# ZEAMMB73_Zm00001d036535 – Oxygen evolving complex 33kDa subunit, Zea mays [B6T3B2]

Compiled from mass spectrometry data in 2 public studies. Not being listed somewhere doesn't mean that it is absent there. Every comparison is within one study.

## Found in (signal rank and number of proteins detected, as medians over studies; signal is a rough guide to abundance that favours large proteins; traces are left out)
  leaf: no. 23 of 1500 (1 study)

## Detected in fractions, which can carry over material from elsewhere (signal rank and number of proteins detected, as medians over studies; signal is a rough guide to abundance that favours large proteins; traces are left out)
  leaf, depleted of abundant proteins: no. 2 of 2100 (1 study)

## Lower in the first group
  PEG osmotic stress vs control in tolerant line — leaves of popcorn maize seedlings of the osmotic-tolerant inbred line 1824-2 — 3.5x (n=3)
  PEG osmotic stress vs control in sensitive line — leaves of popcorn maize seedlings of the osmotic-sensitive inbred line 1877-3 — 10x (n=3)